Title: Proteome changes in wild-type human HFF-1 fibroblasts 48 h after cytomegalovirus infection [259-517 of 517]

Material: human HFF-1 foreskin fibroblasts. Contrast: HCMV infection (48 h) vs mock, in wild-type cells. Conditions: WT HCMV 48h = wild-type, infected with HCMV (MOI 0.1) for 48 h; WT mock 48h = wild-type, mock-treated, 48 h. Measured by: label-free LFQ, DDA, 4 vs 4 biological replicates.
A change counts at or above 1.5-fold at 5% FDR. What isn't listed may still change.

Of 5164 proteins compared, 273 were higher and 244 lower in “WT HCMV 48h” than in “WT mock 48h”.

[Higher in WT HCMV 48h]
gene,description,fold_change
SQOR,"Sulfide:quinone oxidoreductase, mitochondrial",2-fold
PML,Protein PML,2-fold
IFIT5,Interferon-induced protein with tetratricopeptide repeats 5,2-fold
SLC7A1,High affinity cationic amino acid transporter 1,2-fold
DNAJB12,DnaJ homolog subfamily B member 12,2-fold
PCM1,Pericentriolar material 1 protein,2-fold
SAFB2,Scaffold attachment factor B2,2-fold
IGSF8,Immunoglobulin superfamily member 8,2-fold
TMEM70,"Transmembrane protein 70, mitochondrial",2-fold
BCL2L13,Bcl-2-like protein 13,2-fold
ENO2,Gamma-enolase,2-fold
CISD2,CDGSH iron-sulfur domain-containing protein 2,2-fold
SAP18,Histone deacetylase complex subunit SAP18,2-fold
HTATIP2,Protein HTATIP2,2-fold
ITGA2,Integrin alpha-2,1.9-fold
UQCC2,Ubiquinol-cytochrome c reductase complex assembly factor 2,1.9-fold
B3GAT3,Galactosylgalactosylxylosylprotein 3-beta-glucuronosyltransferase 3,1.9-fold
M6PR,Cation-dependent mannose-6-phosphate receptor,1.9-fold
ELAC2,Zinc phosphodiesterase ELAC protein 2,1.9-fold
ECE1,Endothelin-converting enzyme 1,1.9-fold
TGFB1,Transforming growth factor beta-1 proprotein,1.9-fold
ZC3H11A,Zinc finger CCCH domain-containing protein 11A,1.9-fold
SIN3B,Paired amphipathic helix protein Sin3b,1.9-fold
EP400,E1A-binding protein p400,1.9-fold
SDCBP,Syntenin-1,1.9-fold
NT5C3A,Cytosolic 5'-nucleotidase 3A,1.8-fold
GTF2B,Transcription initiation factor IIB,1.8-fold
RB1,Retinoblastoma-associated protein,1.8-fold
CD2AP,CD2-associated protein,1.8-fold
FNDC3A,Fibronectin type-III domain-containing protein 3A,1.8-fold
EMG1,Ribosomal RNA small subunit methyltransferase NEP1,1.8-fold
SRFBP1,Serum response factor-binding protein 1,1.8-fold
RDH11,Retinol dehydrogenase 11,1.8-fold
UBAC2,Ubiquitin-associated domain-containing protein 2,1.8-fold
HLA-G,"HLA class I histocompatibility antigen, alpha chain G",1.8-fold
CLPTM1,Putative lipid scramblase CLPTM1,1.8-fold
DDX24,ATP-dependent RNA helicase DDX24,1.8-fold
DNAJA1,DnaJ homolog subfamily A member 1,1.8-fold
TRIM24,Transcription intermediary factor 1-alpha,1.8-fold
RIF1,Telomere-associated protein RIF1,1.8-fold
ATP5IF1,"ATPase inhibitor, mitochondrial",1.8-fold
KPNA2,Importin subunit alpha-1,1.8-fold
DDX39A,ATP-dependent RNA helicase DDX39A,1.8-fold
HMGCS1,"Hydroxymethylglutaryl-CoA synthase, cytoplasmic",1.8-fold
RAB9A,Ras-related protein Rab-9A,1.8-fold
GPATCH4,G patch domain-containing protein 4,1.8-fold
ATP6AP2,Renin receptor,1.8-fold
AUP1,Lipid droplet-regulating VLDL assembly factor AUP1,1.8-fold
ANXA3,Annexin A3,1.7-fold
ERAP2,Endoplasmic reticulum aminopeptidase 2,1.7-fold
IFI16,Gamma-interferon-inducible protein 16,1.7-fold
AGPAT4,1-acyl-sn-glycerol-3-phosphate acyltransferase delta,1.7-fold
CDK9,Cyclin-dependent kinase 9,1.7-fold
DHX30,ATP-dependent RNA helicase DHX30,1.7-fold
ERAL1,"GTPase Era, mitochondrial",1.7-fold
P2RX4,P2X purinoceptor 4,1.7-fold
GRPEL1,"GrpE protein homolog 1, mitochondrial",1.7-fold
ESF1,ESF1 homolog,1.7-fold
CMAS,N-acylneuraminate cytidylyltransferase,1.7-fold
TACC1,Transforming acidic coiled-coil-containing protein 1,1.7-fold
ACBD5,Acyl-CoA-binding domain-containing protein 5,1.7-fold
ELOVL1,Very long chain fatty acid elongase 1,1.7-fold
AKAP8L,A-kinase anchor protein 8-like,1.7-fold
SLC25A13,"Electrogenic aspartate/glutamate antiporter SLC25A13, mitochondrial",1.7-fold
AGRN,Agrin,1.7-fold
MYEF2,Myelin expression factor 2,1.7-fold
PTDSS2,Phosphatidylserine synthase 2,1.7-fold
LYN,Tyrosine-protein kinase Lyn,1.7-fold
SUPT6H,Transcription elongation factor SPT6,1.7-fold
TRMT6,tRNA (adenine(58)-N(1))-methyltransferase non-catalytic subunit TRM6,1.7-fold
RFC1,Replication factor C subunit 1,1.7-fold
ME2,"NAD-dependent malic enzyme, mitochondrial",1.7-fold
CHD1,Chromodomain-helicase-DNA-binding protein 1,1.7-fold
DIAPH3,Protein diaphanous homolog 3,1.7-fold
PVR,Poliovirus receptor,1.7-fold
PEX13,Peroxisomal membrane protein PEX13,1.7-fold
APLP2,Amyloid beta precursor like protein 2,1.7-fold
CD276,CD276 antigen,1.7-fold
WDR43,WD repeat-containing protein 43,1.7-fold
FUCA2,Plasma alpha-L-fucosidase,1.7-fold
HSPA9,"Stress-70 protein, mitochondrial",1.7-fold
RP2,Protein XRP2,1.7-fold
DHX8,ATP-dependent RNA helicase DHX8,1.7-fold
ANAPC7,Anaphase-promoting complex subunit 7,1.7-fold
SEC11C,Signal peptidase complex catalytic subunit SEC11C,1.6-fold
FKRP,Ribitol 5-phosphate transferase FKRP,1.6-fold
CIAPIN1,Anamorsin,1.6-fold
CORO7/PAM16,Coronin-7,1.6-fold
NT5E,5'-nucleotidase,1.6-fold
BAX,Apoptosis regulator BAX,1.6-fold
NCAPD3,Condensin-2 complex subunit D3,1.6-fold
TTC13,Tetratricopeptide repeat protein 13,1.6-fold
WDR33,pre-mRNA 3' end processing protein WDR33,1.6-fold
NCEH1,Neutral cholesterol ester hydrolase 1,1.6-fold
SMARCA5,SWI/SNF-related matrix-associated actin-dependent regulator of chromatin subfamily A member 5,1.6-fold
CDK7,Cyclin-dependent kinase 7,1.6-fold
ARGLU1,Arginine and glutamate-rich protein 1,1.6-fold
TMEM33,Transmembrane protein 33,1.6-fold
PDS5A,Sister chromatid cohesion protein PDS5 homolog A,1.6-fold
CDK2,Cyclin-dependent kinase 2,1.6-fold
ACOT13,Acyl-coenzyme A thioesterase 13,1.6-fold
ITGA5,Integrin alpha-5,1.6-fold
BOD1L1,Biorientation of chromosomes in cell division protein 1-like 1,1.6-fold
HTRA2,"Serine protease HTRA2, mitochondrial",1.6-fold
PEX3,Peroxisomal biogenesis factor 3,1.6-fold
RNF20,E3 ubiquitin-protein ligase BRE1A,1.6-fold
BRAT1,Integrator complex assembly factor BRAT1,1.6-fold
COIL,Coilin,1.6-fold
WFS1,Wolframin,1.6-fold
NAPA,Alpha-soluble NSF attachment protein,1.6-fold
SUPV3L1,"ATP-dependent RNA helicase SUPV3L1, mitochondrial",1.6-fold
INTS10,Integrator complex subunit 10,1.6-fold
IDH3A,"Isocitrate dehydrogenase [NAD] subunit alpha, mitochondrial",1.6-fold
BAZ1B,Tyrosine-protein kinase BAZ1B,1.6-fold
MPZL1,Myelin protein zero-like protein 1,1.5-fold
EHD4,EH domain-containing protein 4,1.5-fold
TJP2,Tight junction protein 2,1.5-fold
WRNIP1,ATPase WRNIP1,1.5-fold
RAB11FIP5,Rab11 family-interacting protein 5,1.5-fold
ATG9A,Autophagy-related protein 9A,1.5-fold
ADPRS,ADP-ribosylhydrolase ARH3,1.5-fold
GFM1,"Elongation factor G, mitochondrial",1.5-fold
NFKB2,Nuclear factor NF-kappa-B p100 subunit,1.5-fold
SUPT5H,Transcription elongation factor SPT5,1.5-fold
NUDT19,Acyl-coenzyme A diphosphatase NUDT19,1.5-fold
IDH3B,"Isocitrate dehydrogenase [NAD] subunit beta, mitochondrial",1.5-fold
NCOA5,Nuclear receptor coactivator 5,1.5-fold
ZC3H13,Zinc finger CCCH domain-containing protein 13,1.5-fold
BRD2,Bromodomain-containing protein 2,1.5-fold
UTP25,U3 small nucleolar RNA-associated protein 25 homolog,1.5-fold
ZDHHC5,Palmitoyltransferase ZDHHC5,1.5-fold

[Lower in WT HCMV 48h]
gene,description,fold_change
PTPRS,Receptor-type tyrosine-protein phosphatase S,1.9-fold
EHD2,EH domain-containing protein 2,1.9-fold
RWDD1,RWD domain-containing protein 1,1.9-fold
RIN1,Ras and Rab interactor 1,1.9-fold
CMBL,Carboxymethylenebutenolidase homolog,1.9-fold
FBN1,Fibrillin-1,1.9-fold
PPP3CB,Serine/threonine-protein phosphatase 2B catalytic subunit beta isoform,1.8-fold
RAP2B,Ras-related protein Rap-2b,1.8-fold
VASP,Vasodilator-stimulated phosphoprotein,1.8-fold
GALNT5,Polypeptide N-acetylgalactosaminyltransferase 5,1.8-fold
XPOT,Exportin-T,1.8-fold
CNN2,Calponin-2,1.8-fold
SGCE,Epsilon-sarcoglycan,1.8-fold
NQO1,NAD(P)H dehydrogenase [quinone] 1,1.8-fold
WIPI1,WD repeat domain phosphoinositide-interacting protein 1,1.8-fold
MOCS2,Molybdopterin synthase catalytic subunit,1.8-fold
CDC42BPA,Serine/threonine-protein kinase MRCK alpha,1.8-fold
ZYX,Zyxin,1.8-fold
CDH11,Cadherin-11,1.8-fold
PPP1R14B,Protein phosphatase 1 regulatory subunit 14B,1.8-fold
PLXND1,Plexin-D1,1.8-fold
MAP1B,Microtubule-associated protein 1B,1.8-fold
PLXNB2,Plexin-B2,1.8-fold
FZD7,Frizzled-7,1.8-fold
SGCB,Beta-sarcoglycan,1.8-fold
UBL7,Ubiquitin-like protein 7,1.8-fold
IMPDH1,Inosine-5'-monophosphate dehydrogenase 1,1.8-fold
DST,Dystonin,1.8-fold
TAGLN,Transgelin,1.8-fold
BACC1,BPTF-associated chromatin complex component 1,1.8-fold
OSBPL5,Oxysterol-binding protein-related protein 5,1.8-fold
NXN,Nucleoredoxin,1.8-fold
NRBP2,Nuclear receptor-binding protein 2,1.8-fold
FN1,Fibronectin,1.8-fold
MOXD1,DBH-like monooxygenase protein 1,1.8-fold
HMGB2,High mobility group protein B2,1.7-fold
TLE4,Transducin-like enhancer protein 4,1.7-fold
PDLIM7,PDZ and LIM domain protein 7,1.7-fold
LOX,Protein-lysine 6-oxidase,1.7-fold
MID1,E3 ubiquitin-protein ligase Midline-1,1.7-fold
PYCR3,Pyrroline-5-carboxylate reductase 3,1.7-fold
UACA,Uveal autoantigen with coiled-coil domains and ankyrin repeats,1.7-fold
SULF1,Extracellular sulfatase Sulf-1,1.7-fold
CFL2,Cofilin-2,1.7-fold
LPP,Lipoma-preferred partner,1.7-fold
CNN1,Calponin-1,1.7-fold
ATP2B4,Plasma membrane calcium-transporting ATPase 4,1.7-fold
CCDC80,Coiled-coil domain-containing protein 80,1.7-fold
NNMT,Nicotinamide N-methyltransferase,1.7-fold
ENAH,Protein enabled homolog,1.7-fold
PAPSS2,Bifunctional 3'-phosphoadenosine 5'-phosphosulfate synthase 2,1.7-fold
VCL,Vinculin,1.7-fold
Q6ZSR9,Uncharacterized protein FLJ45252,1.7-fold
SNX17,Sorting nexin-17,1.7-fold
MRI1,Methylthioribose-1-phosphate isomerase,1.7-fold
PIK3R1,Phosphatidylinositol 3-kinase regulatory subunit alpha,1.7-fold
ERBIN,Erbin,1.7-fold
EML3,Echinoderm microtubule-associated protein-like 3,1.7-fold
PRDX6,Peroxiredoxin-6,1.7-fold
ANAPC1,Anaphase-promoting complex subunit 1,1.7-fold
PTGR3,Prostaglandin reductase 3,1.7-fold
EPS8,Epidermal growth factor receptor kinase substrate 8,1.7-fold
SUGP2,SURP and G-patch domain-containing protein 2,1.6-fold
CAP2,Adenylyl cyclase-associated protein 2,1.6-fold
DNAJB4,DnaJ homolog subfamily B member 4,1.6-fold
RFTN1,Raftlin,1.6-fold
CDC42EP4,Cdc42 effector protein 4,1.6-fold
IL6ST,Interleukin-6 receptor subunit beta,1.6-fold
ILK,Scaffold protein ILK,1.6-fold
ANXA11,Annexin A11,1.6-fold
ADD3,Gamma-adducin,1.6-fold
PPP2R5E,Serine/threonine-protein phosphatase 2A 56 kDa regulatory subunit epsilon isoform,1.6-fold
ARHGEF12,Rho guanine nucleotide exchange factor 12,1.6-fold
PPP2R5D,Serine/threonine-protein phosphatase 2A 56 kDa regulatory subunit delta isoform,1.6-fold
EML1,Echinoderm microtubule-associated protein-like 1,1.6-fold
CBX5,Chromobox protein homolog 5,1.6-fold
SIPA1L1,Signal-induced proliferation-associated 1-like protein 1,1.6-fold
ANP32A,Acidic leucine-rich nuclear phosphoprotein 32 family member A,1.6-fold
FBLN5,Fibulin-5,1.6-fold
SYNJ2,Synaptojanin-2,1.6-fold
FLNA,Filamin-A,1.6-fold
SEPTIN11,Septin-11,1.6-fold
MYH10,Myosin-10,1.6-fold
TPM4,Tropomyosin alpha-4 chain,1.6-fold
KANK2,KN motif and ankyrin repeat domain-containing protein 2,1.6-fold
AHNAK,Neuroblast differentiation-associated protein AHNAK,1.6-fold
LRP1,Prolow-density lipoprotein receptor-related protein 1,1.6-fold
DPYSL2,Dihydropyrimidinase-related protein 2,1.6-fold
PTK7,Inactive tyrosine-protein kinase 7,1.6-fold
HSPG2,Basement membrane-specific heparan sulfate proteoglycan core protein,1.6-fold
COMMD3,COMM domain-containing protein 3,1.6-fold
TXNDC17,Thioredoxin domain-containing protein 17,1.6-fold
SASH1,SAM and SH3 domain-containing protein 1,1.6-fold
HDLBP,Vigilin,1.6-fold
COPG2,Coatomer subunit gamma-2,1.6-fold
ARHGAP18,Rho GTPase-activating protein 18,1.6-fold
VASN,Vasorin,1.6-fold
CD109,CD109 antigen,1.6-fold
PEAK1,Inactive tyrosine-protein kinase PEAK1,1.6-fold
GSDME,Gasdermin-E,1.6-fold
MAP1A,Microtubule-associated protein 1A,1.6-fold
MORF4L1,Mortality factor 4-like protein 1,1.6-fold
LMO7,LIM domain only protein 7,1.5-fold
WDR1,WD repeat-containing protein 1,1.5-fold
PGD,"6-phosphogluconate dehydrogenase, decarboxylating",1.5-fold
ITGAV,Integrin alpha-V,1.5-fold
ADH5,Alcohol dehydrogenase class-3,1.5-fold
COL18A1,Collagen alpha-1(XVIII) chain,1.5-fold
MYH9,Myosin-9,1.5-fold
CD99L2,CD99 antigen-like protein 2,1.5-fold
DDR2,Discoidin domain-containing receptor 2,1.5-fold
SORBS3,Vinexin,1.5-fold
TXNRD1,"Thioredoxin reductase 1, cytoplasmic",1.5-fold
FAM114A1,Protein NOXP20,1.5-fold
NEXN,Nexilin,1.5-fold
HSPA2,Heat shock-related 70 kDa protein 2,1.5-fold
EHD3,EH domain-containing protein 3,1.5-fold
RACK1,Small ribosomal subunit protein RACK1,1.5-fold
BLMH,Bleomycin hydrolase,1.5-fold
ACTN4,Alpha-actinin-4,1.5-fold
SH3GL1,Endophilin-A2,1.5-fold
PARVA,Alpha-parvin,1.5-fold
DPYSL3,Dihydropyrimidinase-related protein 3,1.5-fold
ADD1,Alpha-adducin,1.5-fold
AHCYL1,S-adenosylhomocysteine hydrolase-like protein 1,1.5-fold
SKIC3,Superkiller complex protein 3,1.5-fold
FHOD1,FH1/FH2 domain-containing protein 1,1.5-fold
LANCL2,LanC-like protein 2,1.5-fold